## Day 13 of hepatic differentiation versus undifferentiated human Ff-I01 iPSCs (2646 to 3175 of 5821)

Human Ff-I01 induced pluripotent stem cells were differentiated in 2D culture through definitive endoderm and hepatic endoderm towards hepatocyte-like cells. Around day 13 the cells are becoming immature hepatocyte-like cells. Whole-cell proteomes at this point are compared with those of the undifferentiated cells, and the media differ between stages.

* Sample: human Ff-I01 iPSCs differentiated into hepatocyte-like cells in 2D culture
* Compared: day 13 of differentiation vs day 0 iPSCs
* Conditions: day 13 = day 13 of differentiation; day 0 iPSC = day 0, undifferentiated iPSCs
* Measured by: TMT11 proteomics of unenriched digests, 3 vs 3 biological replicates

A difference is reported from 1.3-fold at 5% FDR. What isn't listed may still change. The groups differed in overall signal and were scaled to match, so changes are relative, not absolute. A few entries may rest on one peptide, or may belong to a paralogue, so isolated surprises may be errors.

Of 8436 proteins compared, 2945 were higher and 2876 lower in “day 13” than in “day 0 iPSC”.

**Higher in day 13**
* ANXA9: 3×, 2/2 agree
* TLN2: 3×, 3/3 agree
* ADAM17: 3×, 3/3 agree
* DDX49: 2.9×, 3/3 agree
* VTI1A: 2.9×, 3/3 agree
* CAPN5: 2.9×, 3/3 agree
* NRAS: 2.9×, 3/3 agree
* ERGIC2: 2.9×, 3/3 agree
* HACD1: 2.9×, 2/2 agree
* XYLT2: 2.9×, 3/3 agree
* SGSH: 2.9×, 3/3 agree
* SPRING1: 2.9×, 2/2 agree
* AIFM1: 2.9×, 3/3 agree
* TMED5: 2.9×, 3/3 agree
* PLXNA1: 2.9×, 3/3 agree
* NDST1: 2.9×, 3/3 agree
* ALG1: 2.9×, 3/3 agree
* LMAN1: 2.9×, 3/3 agree
* SAP30L: 2.9×, 3/3 agree
* SMPD2: 2.9×, 3/3 agree
* FHIP2B: 2.9×, 3/3 agree
* NNT: 2.9×, 3/3 agree
* EXT2: 2.9×, 3/3 agree
* PLBD1: 2.9×, 3/3 agree
* OGFOD3: 2.9×, 3/3 agree
* RHBDD3: 2.9×, 3/3 agree
* PRTG: 2.9×, 3/3 agree
* YIPF3: 2.9×, 3/3 agree
* UNC93B1: 2.9×, 3/3 agree
* RAB18: 2.9×, 3/3 agree
* TM9SF2: 2.9×, 3/3 agree
* DGCR2: 2.9×, 3/3 agree
* EPB41L3: 2.9×, 3/3 agree
* MMUT: 2.9×, 3/3 agree
* RAB3D: 2.9×, 3/3 agree
* ST8SIA4: 2.9×, 3/3 agree
* DDRGK1: 2.9×, 3/3 agree
* TRPM7: 2.9×, 3/3 agree
* EMD: 2.9×, 3/3 agree
* CNKSR3: 2.9×, 3/3 agree
* NID2: 2.9×, 2/2 agree
* CMC2: 2.9×, 3/3 agree
* ACSL3: 2.9×, 3/3 agree
* RAB32: 2.9×, 3/3 agree
* CNNM4: 2.9×, 3/3 agree
* LDLR: 2.9×, 3/3 agree
* EHBP1L1: 2.9×, 3/3 agree
* EMC1: 2.9×, 3/3 agree
* SPCS2: 2.9×, 3/3 agree
* ARL8B: 2.9×, 3/3 agree
* ERICH5: 2.9×, 3/3 agree
* SDF2: 2.9×, 3/3 agree
* GPR107: 2.9×, 3/3 agree
* SEC11A: 2.9×, 3/3 agree
* FAM241B: 2.9×, 3/3 agree
* SLC25A15: 2.9×, 3/3 agree
* DBT: 2.9×, 3/3 agree
* MAGEH1: 2.8×, 2/2 agree
* NOTCH2: 2.8×, 3/3 agree
* INTS6L: 2.8×, 3/3 agree
* SRPX: 2.8×, 3/3 agree
* ITGB6: 2.8×, 3/3 agree
* LYRM9: 2.8×, 2/2 agree
* FAR1: 2.8×, 3/3 agree
* MFSD9: 2.8×, 2/2 agree
* ARL8A: 2.8×, 3/3 agree
* SAMD8: 2.8×, 3/3 agree
* PROSER2: 2.8×, 3/3 agree
* REEP5: 2.8×, 3/3 agree
* VAMP8: 2.8×, 3/3 agree
* ABHD11: 2.8×, 3/3 agree
* GPAA1: 2.8×, 3/3 agree
* GPR89A: 2.8×, 3/3 agree
* PALM2AKAP2: 2.8×, 3/3 agree
* RAB29: 2.8×, 3/3 agree
* SDF2L1: 2.8×, 3/3 agree
* RABAC1: 2.8×, 3/3 agree
* IKZF4: 2.8×, 2/2 agree
* C16orf58: 2.8×, 3/3 agree
* RBM47: 2.8×, 3/3 agree
* TMED10: 2.8×, 3/3 agree
* SRC: 2.8×, 3/3 agree
* BASP1: 2.8×, 3/3 agree
* ZNF148: 2.8×, 3/3 agree
* ACADM: 2.8×, 3/3 agree
* GATD3: 2.8×, 3/3 agree
* SMPD4: 2.8×, 3/3 agree
* LGR4: 2.8×, 3/3 agree
* GRN: 2.8×, 3/3 agree
* GNPTG: 2.8×, 3/3 agree
* CLPTM1L: 2.8×, 3/3 agree
* DAD1: 2.8×, 3/3 agree
* UACA: 2.8×, 3/3 agree
* B3GALT6: 2.8×, 3/3 agree
* ABHD10: 2.8×, 3/3 agree
* REST: 2.8×, 3/3 agree
* ZG16: 2.8×, 2/2 agree
* MCUR1: 2.8×, 3/3 agree
* DNAJC5: 2.8×, 3/3 agree
* VDAC1: 2.8×, 3/3 agree
* SEMA3E: 2.8×, 3/3 agree
* COX19: 2.8×, 3/3 agree
* IFNGR1: 2.8×, 3/3 agree
* JTB: 2.8×, 3/3 agree
* COPG1: 2.8×, 3/3 agree
* TMEM147: 2.8×, 3/3 agree
* CRTC3: 2.8×, 2/2 agree
* ZCCHC24: 2.8×, 3/3 agree
* MYO6: 2.8×, 3/3 agree
* ZNF792: 2.8×, 2/2 agree
* MAN2B1: 2.8×, 3/3 agree
* GOSR1: 2.8×, 3/3 agree
* NBEAL1: 2.8×, 2/2 agree
* EMC4: 2.7×, 3/3 agree
* UFL1: 2.7×, 3/3 agree
* ALDH3A2: 2.7×, 3/3 agree
* DGLUCY: 2.7×, 3/3 agree
* PDIA6: 2.7×, 3/3 agree
* RAB2A: 2.7×, 3/3 agree
* UQCRFS1: 2.7×, 3/3 agree
* GOPC: 2.7×, 3/3 agree
* PDIA3: 2.7×, 3/3 agree
* SLC35B1: 2.7×, 2/2 agree
* TYRO3: 2.7×, 3/3 agree
* HACD3: 2.7×, 3/3 agree
* DLG1: 2.7×, 3/3 agree
* HPGD: 2.7×, 2/2 agree
* DCAF6: 2.7×, 2/2 agree
* SMOX: 2.7×, 3/3 agree
* TRMU: 2.7×, 3/3 agree
* UBE2J2: 2.7×, 3/3 agree
* TNFAIP3: 2.7×, 3/3 agree
* PIGU: 2.7×, 3/3 agree
* TMEM43: 2.7×, 3/3 agree
* SREBF1: 2.7×, 3/3 agree
* DNAJB11: 2.7×, 3/3 agree
* ROMO1: 2.7×, 3/3 agree
* MPP1: 2.7×, 3/3 agree
* PNPLA6: 2.7×, 3/3 agree
* EPHB4: 2.7×, 3/3 agree
* BMP7: 2.7×, 2/2 agree
* SEMA3G: 2.7×, 2/2 agree
* CHP1: 2.7×, 3/3 agree
* MSRB2: 2.7×, 3/3 agree
* HMGCR: 2.7×, 3/3 agree
* SEMA4B: 2.7×, 3/3 agree
* HADHA: 2.7×, 3/3 agree
* TOM1: 2.7×, 3/3 agree
* DHRS7B: 2.7×, 3/3 agree
* MICOS13: 2.7×, 3/3 agree
* ZDHHC7: 2.7×, 3/3 agree
* TMEM134: 2.7×, 3/3 agree
* LRCH4: 2.7×, 3/3 agree
* NDUFB2: 2.7×, 3/3 agree
* FAHD1: 2.7×, 3/3 agree
* PGAP6: 2.7×, 3/3 agree
* CCM2: 2.7×, 3/3 agree
* ZNF737: 2.7×, 3/3 agree
* FKBP7: 2.7×, 3/3 agree
* ATP2B4: 2.7×, 3/3 agree
* LCORL: 2.7×, 2/2 agree
* RREB1: 2.7×, 3/3 agree
* C8orf82: 2.7×, 3/3 agree
* MIPOL1: 2.7×, 3/3 agree
* ITGB5: 2.7×, 3/3 agree
* HSD17B14: 2.7×, 2/2 agree
* ALG2: 2.7×, 3/3 agree
* TMX3: 2.7×, 3/3 agree
* SFXN4: 2.7×, 3/3 agree
* HIP1R: 2.7×, 3/3 agree
* LAMTOR3: 2.7×, 3/3 agree
* POLDIP2: 2.7×, 3/3 agree
* STXBP2: 2.7×, 3/3 agree
* BCL2L1: 2.7×, 3/3 agree
* EIF2AK3: 2.7×, 3/3 agree
* SELK: 2.7×, 3/3 agree
* ZFPL1: 2.7×, 3/3 agree
* MYO9A: 2.7×, 3/3 agree
* P3H1: 2.7×, 3/3 agree
* SLC25A6: 2.7×, 3/3 agree
* ORMDL2: 2.7×, 3/3 agree
* KIT: 2.7×, 3/3 agree
* VMP1: 2.7×, 3/3 agree
* MFSD3: 2.7×, 3/3 agree
* JAK1: 2.7×, 3/3 agree
* KMT5A: 2.7×, 2/2 agree
* HRAS: 2.7×, 3/3 agree
* PLXNB1: 2.7×, 3/3 agree
* DCUN1D3: 2.7×, 3/3 agree
* TMEM109: 2.6×, 3/3 agree
* PTPRK: 2.6×, 3/3 agree
* COG2: 2.6×, 3/3 agree
* DNAJB14: 2.6×, 3/3 agree
* LAMTOR1: 2.6×, 3/3 agree
* STXBP6: 2.6×, 3/3 agree
* MMGT1: 2.6×, 3/3 agree
* RTL8C: 2.6×, 3/3 agree
* ZNF614: 2.6×, 2/2 agree
* CD59: 2.6×, 3/3 agree
* AIFM2: 2.6×, 3/3 agree
* PGM1: 2.6×, 3/3 agree
* ECI2: 2.6×, 3/3 agree
* BMPER: 2.6×, 3/3 agree
* PTDSS2: 2.6×, 3/3 agree
* NME6: 2.6×, 3/3 agree
* DSG2: 2.6×, 3/3 agree
* SELENOF: 2.6×, 3/3 agree
* UQCRQ: 2.6×, 3/3 agree
* PISD: 2.6×, 3/3 agree
* PRRC1: 2.6×, 3/3 agree
* TIRAP: 2.6×, 3/3 agree
* DGUOK: 2.6×, 3/3 agree
* THBS1: 2.6×, 3/3 agree
* PTPRD: 2.6×, 3/3 agree
* FIZ1: 2.6×, 3/3 agree
* C5orf24: 2.6×, 3/3 agree
* LRRC8A: 2.6×, 3/3 agree
* KDELR3: 2.6×, 3/3 agree
* TAOK3: 2.6×, 3/3 agree
* GDPD1: 2.6×, 3/3 agree
* SDF4: 2.6×, 3/3 agree
* KRAS: 2.6×, 3/3 agree
* CNTNAP3: 2.6×, 3/3 agree
* CLCN2: 2.6×, 3/3 agree
* SCO1: 2.6×, 3/3 agree
* MAP7D2: 2.6×, 3/3 agree
* ACO2: 2.6×, 3/3 agree
* VTI1B: 2.6×, 3/3 agree
* RDH11: 2.6×, 3/3 agree
* NUCB2: 2.6×, 3/3 agree
* LZTS3: 2.6×, 3/3 agree
* PCDH10: 2.6×, 3/3 agree
* TMEM181: 2.6×, 3/3 agree
* HEMK1: 2.6×, 3/3 agree
* ECE1: 2.6×, 3/3 agree
* TBX3: 2.6×, 3/3 agree
* OGFRL1: 2.6×, 2/2 agree
* HDLBP: 2.6×, 3/3 agree
* SEC14L1: 2.6×, 3/3 agree
* RAC3: 2.6×, 3/3 agree
* SERAC1: 2.6×, 3/3 agree
* KIF1C: 2.6×, 3/3 agree
* CERS1: 2.6×, 3/3 agree
* NAGA: 2.6×, 3/3 agree
* RAB14: 2.6×, 3/3 agree
* DCAKD: 2.6×, 3/3 agree
* CKB: 2.6×, 3/3 agree
* KCTD21: 2.6×, 3/3 agree
* SORBS3: 2.6×, 3/3 agree
* TRIM13: 2.6×, 3/3 agree
* BRI3BP: 2.6×, 3/3 agree
* GPC1: 2.6×, 3/3 agree
* KDSR: 2.6×, 3/3 agree
* SNX30: 2.6×, 3/3 agree
* E9PPU0: 2.6×, 3/3 agree
* STX8: 2.6×, 3/3 agree
* C17orf62: 2.6×, 3/3 agree
* TNFRSF19: 2.6×, 2/2 agree
* NAGPA: 2.6×, 3/3 agree
* TJP3: 2.6×, 3/3 agree
* ZFAND2B: 2.6×, 3/3 agree
* PITRM1: 2.6×, 3/3 agree
* OPA3: 2.6×, 3/3 agree
* CRTAP: 2.5×, 3/3 agree
* GPD2: 2.5×, 3/3 agree

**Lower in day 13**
* PELO: 2.3×, 3/3 agree
* APEX2: 2.3×, 3/3 agree
* RAP1GDS1: 2.3×, 3/3 agree
* SLC25A12: 2.3×, 3/3 agree
* HLTF: 2.3×, 3/3 agree
* INA: 2.3×, 3/3 agree
* CUTC: 2.3×, 3/3 agree
* FOXH1: 2.3×, 2/2 agree
* PARK7: 2.3×, 3/3 agree
* GABARAPL2: 2.3×, 3/3 agree
* DDX11: 2.3×, 3/3 agree
* PSME1: 2.3×, 3/3 agree
* ARMC7: 2.3×, 3/3 agree
* VANGL2: 2.3×, 3/3 agree
* UBA1: 2.3×, 3/3 agree
* ASPM: 2.3×, 3/3 agree
* PBDC1: 2.3×, 3/3 agree
* TUBA1C: 2.3×, 3/3 agree
* PDCL: 2.3×, 3/3 agree
* OXSR1: 2.3×, 3/3 agree
* JMJD1C: 2.3×, 3/3 agree
* ABL2: 2.3×, 3/3 agree
* TRAPPC6A: 2.3×, 3/3 agree
* HLA-A: 2.3×, 3/3 agree
* TUBB2B: 2.3×, 3/3 agree
* SIPA1: 2.3×, 3/3 agree
* OTUD6B: 2.3×, 3/3 agree
* SGO2: 2.3×, 3/3 agree
* MTA2: 2.3×, 3/3 agree
* GMIP: 2.3×, 2/2 agree
* OLA1: 2.3×, 3/3 agree
* UBFD1: 2.3×, 3/3 agree
* ICE1: 2.3×, 3/3 agree
* TFCP2: 2.3×, 3/3 agree
* ELP1: 2.3×, 3/3 agree
* HGH1: 2.3×, 3/3 agree
* PTPN11: 2.3×, 3/3 agree
* PLCB4: 2.3×, 3/3 agree
* BRAP: 2.3×, 3/3 agree
* HSPA4: 2.3×, 3/3 agree
* N4BP1: 2.3×, 3/3 agree
* SZRD1: 2.2×, 3/3 agree
* CUL4A: 2.2×, 3/3 agree
* SNAPC2: 2.2×, 3/3 agree
* RANBP3: 2.2×, 3/3 agree
* SLC27A6: 2.2×, 2/2 agree
* DDAH1: 2.2×, 3/3 agree
* ZNHIT2: 2.2×, 3/3 agree
* PHYHD1: 2.2×, 3/3 agree
* DPH6: 2.2×, 3/3 agree
* CAND1: 2.2×, 3/3 agree
* TTC39B: 2.2×, 3/3 agree
* ATG7: 2.2×, 3/3 agree
* MORC3: 2.2×, 3/3 agree
* ZNF511: 2.2×, 3/3 agree
* ACP1: 2.2×, 3/3 agree
* RPS18: 2.2×, 3/3 agree
* GNPDA1: 2.2×, 3/3 agree
* PALLD: 2.2×, 3/3 agree
* AMER1: 2.2×, 3/3 agree
* TMA16: 2.2×, 3/3 agree
* BEND3: 2.2×, 3/3 agree
* OTUD4: 2.2×, 3/3 agree
* DIMT1: 2.2×, 3/3 agree
* PLEKHO2: 2.2×, 3/3 agree
* KLHL7: 2.2×, 3/3 agree
* PRPF39: 2.2×, 3/3 agree
* PPP3CA: 2.2×, 3/3 agree
* APEX1: 2.2×, 3/3 agree
* ENO1: 2.2×, 3/3 agree
* POLR2H: 2.2×, 3/3 agree
* PRKAB1: 2.2×, 3/3 agree
* RLIG1: 2.2×, 2/2 agree
* PLS3: 2.2×, 3/3 agree
* EIF2AK2: 2.2×, 3/3 agree
* OFD1: 2.2×, 3/3 agree
* DIAPH3: 2.2×, 3/3 agree
* NTAN1: 2.2×, 2/2 agree
* CUL4B: 2.2×, 3/3 agree
* WDR44: 2.2×, 3/3 agree
* RPAP1: 2.2×, 3/3 agree
* ULK3: 2.2×, 3/3 agree
* DIS3L2: 2.2×, 3/3 agree
* ZC2HC1A: 2.2×, 3/3 agree
* USP25: 2.2×, 3/3 agree
* KCTD15: 2.2×, 3/3 agree
* EED: 2.2×, 3/3 agree
* MDH1: 2.2×, 3/3 agree
* ALDH4A1: 2.2×, 3/3 agree
* EHMT1: 2.2×, 3/3 agree
* SH3BP1: 2.2×, 3/3 agree
* C14orf119: 2.2×, 3/3 agree
* MITD1: 2.2×, 3/3 agree
* HSD11B2: 2.2×, 3/3 agree
* CROCC: 2.2×, 3/3 agree
* RWDD1: 2.2×, 2/2 agree
* BZW1: 2.2×, 3/3 agree
* EIF4EBP2: 2.2×, 3/3 agree
* RSRC2: 2.2×, 3/3 agree
* SAP30: 2.2×, 3/3 agree
* SELENBP1: 2.2×, 3/3 agree
* SAV1: 2.2×, 3/3 agree
* EIF3B: 2.2×, 3/3 agree
* GMEB2: 2.2×, 3/3 agree
* COPS6: 2.2×, 3/3 agree
* ARID3B: 2.2×, 3/3 agree
* UBXN1: 2.2×, 3/3 agree
* CLIC1: 2.2×, 3/3 agree
* SFRP1: 2.2×, 3/3 agree
* NARS: 2.2×, 3/3 agree
* NR2C2AP: 2.2×, 3/3 agree
* EEF1A1: 2.2×, 3/3 agree
* USP22: 2.2×, 3/3 agree
* CSTB: 2.2×, 3/3 agree
* HMG20B: 2.2×, 3/3 agree
* MAP2K6: 2.2×, 3/3 agree
* C11orf68: 2.2×, 3/3 agree
* FBXO7: 2.2×, 3/3 agree
* MRI1: 2.2×, 3/3 agree
* NEFL: 2.2×, 3/3 agree
* NUBP2: 2.2×, 3/3 agree
* SMAP1: 2.2×, 3/3 agree
* BLM: 2.2×, 3/3 agree
* NAP1L4: 2.2×, 3/3 agree
* PAK1IP1: 2.2×, 3/3 agree
* TRMT11: 2.2×, 3/3 agree
* RNF10: 2.2×, 2/2 agree
* RPLP1: 2.1×, 3/3 agree
* IRGQ: 2.1×, 3/3 agree
* DDB2: 2.1×, 3/3 agree
* PPP4C: 2.1×, 3/3 agree
* HARS1: 2.1×, 3/3 agree
* ZNF519: 2.1×, 3/3 agree
* TRIR: 2.1×, 3/3 agree
* TTC33: 2.1×, 3/3 agree
* PLEKHM2: 2.1×, 3/3 agree
* CACNA2D2: 2.1×, 3/3 agree
* EPRS1: 2.1×, 3/3 agree
* THUMPD1: 2.1×, 3/3 agree
* GIGYF1: 2.1×, 3/3 agree
* NLN: 2.1×, 3/3 agree
* BTF3L4: 2.1×, 3/3 agree
* HSPA14: 2.1×, 3/3 agree
* PFKFB3: 2.1×, 3/3 agree
* JARID2: 2.1×, 3/3 agree
* LDLRAP1: 2.1×, 3/3 agree
* GTF2F1: 2.1×, 3/3 agree
* AKAP12: 2.1×, 3/3 agree
* ARAP1: 2.1×, 3/3 agree
* ZFAND1: 2.1×, 3/3 agree
* RIOK1: 2.1×, 3/3 agree
* MRM1: 2.1×, 3/3 agree
* MZT1: 2.1×, 3/3 agree
* RPL7: 2.1×, 3/3 agree
* TOPBP1: 2.1×, 3/3 agree
* UBE2V2: 2.1×, 3/3 agree
* EDRF1: 2.1×, 3/3 agree
* PIBF1: 2.1×, 3/3 agree
* PALD1: 2.1×, 3/3 agree
* KCTD9: 2.1×, 3/3 agree
* TLE3: 2.1×, 3/3 agree
* UAP1: 2.1×, 3/3 agree
* SCNM1: 2.1×, 2/2 agree
* PNISR: 2.1×, 3/3 agree
* ZER1: 2.1×, 2/2 agree
* LIN28A: 2.1×, 3/3 agree
* DTYMK: 2.1×, 3/3 agree
* PPP2R5E: 2.1×, 3/3 agree
* KLHL26: 2.1×, 3/3 agree
* THAP11: 2.1×, 3/3 agree
* ANAPC5: 2.1×, 3/3 agree
* NEK4: 2.1×, 2/2 agree
* EIF3G: 2.1×, 3/3 agree
* EIF5B: 2.1×, 3/3 agree
* HDGF: 2.1×, 3/3 agree
* SAMD1: 2.1×, 3/3 agree
* SART3: 2.1×, 3/3 agree
* SNX25: 2.1×, 3/3 agree
* PGM2L1: 2.1×, 3/3 agree
* UIMC1: 2.1×, 3/3 agree
* MAD2L2: 2.1×, 3/3 agree
* CCDC88A: 2.1×, 3/3 agree
* COPS4: 2.1×, 3/3 agree
* NUDT2: 2.1×, 3/3 agree
* UBE2M: 2.1×, 3/3 agree
* LYN: 2.1×, 3/3 agree
* LUC7L2: 2.1×, 3/3 agree
* HSPA1A: 2.1×, 3/3 agree
* EIF4H: 2.1×, 3/3 agree
* YY1AP1: 2.1×, 3/3 agree
* CEP120: 2.1×, 2/2 agree
* YY1: 2.1×, 3/3 agree
* UBE2L3: 2.1×, 3/3 agree
* DARS1: 2.1×, 3/3 agree
* WIPI2: 2.1×, 3/3 agree
* ORC5: 2.1×, 3/3 agree
* GON7: 2.1×, 3/3 agree
* NUMA1: 2.1×, 3/3 agree
* AP4S1: 2.1×, 3/3 agree
* RSBN1: 2.1×, 3/3 agree
* CGNL1: 2.1×, 3/3 agree
* HTATSF1: 2.1×, 3/3 agree
* TTC12: 2.1×, 3/3 agree
* DCP2: 2.1×, 3/3 agree
* CSNK2A1: 2.1×, 3/3 agree
* SAP30BP: 2.1×, 3/3 agree
* KATNAL1: 2.1×, 3/3 agree
* RAD54L2: 2.1×, 3/3 agree
* ACTR5: 2.1×, 3/3 agree
* RNF168: 2.1×, 3/3 agree
* UBR4: 2.1×, 3/3 agree
* KAT8: 2.1×, 3/3 agree
* PCIF1: 2.1×, 3/3 agree
* HINT1: 2.1×, 3/3 agree
* MDC1: 2.1×, 3/3 agree
* LSM4: 2.1×, 3/3 agree
* PTPN12: 2.1×, 3/3 agree
* KLC1: 2.1×, 3/3 agree
* SALL4: 2.1×, 3/3 agree
* RANGAP1: 2.1×, 3/3 agree
* SCRN2: 2.1×, 3/3 agree
* ARHGAP1: 2.1×, 3/3 agree
* TNRC6B: 2.1×, 3/3 agree
* WAC: 2.1×, 3/3 agree
* YWHAH: 2.1×, 3/3 agree
* ZMYM1: 2.1×, 3/3 agree
* WWP2: 2.1×, 3/3 agree
* GCN1: 2.1×, 3/3 agree
* NUDCD3: 2.1×, 3/3 agree
* RPS25: 2.1×, 3/3 agree
* PSMD2: 2.1×, 3/3 agree
* DNAJC2: 2.1×, 3/3 agree
* GSTCD: 2×, 3/3 agree
* SNCA: 2×, 3/3 agree
* WDR45: 2×, 2/2 agree
* POLR3C: 2×, 3/3 agree
* GLOD4: 2×, 3/3 agree
* YTHDC2: 2×, 3/3 agree
* H2AZ2: 2×, 3/3 agree
* STXBP1: 2×, 3/3 agree
* ASPSCR1: 2×, 3/3 agree
* SMARCAL1: 2×, 3/3 agree
* LCMT1: 2×, 3/3 agree
* RPS9: 2×, 3/3 agree
* TBC1D2B: 2×, 3/3 agree
* SERGEF: 2×, 3/3 agree
* BABAM1: 2×, 3/3 agree
* UBE4B: 2×, 3/3 agree
* ZNF219: 2×, 3/3 agree
* RPSA: 2×, 3/3 agree
* PDXP: 2×, 3/3 agree
* LIN28B: 2×, 3/3 agree
* ANP32B: 2×, 3/3 agree
* GPALPP1: 2×, 3/3 agree
* KLHDC3: 2×, 3/3 agree
* CCDC61: 2×, 3/3 agree
* EXOSC7: 2×, 3/3 agree
* GNL1: 2×, 3/3 agree
* CDK11B: 2×, 3/3 agree
* UBE2R2: 2×, 3/3 agree
* EIF4E2: 2×, 3/3 agree
* SENP8: 2×, 3/3 agree
* RBX1: 2×, 3/3 agree
* PRKD2: 2×, 3/3 agree
* MIER1: 2×, 3/3 agree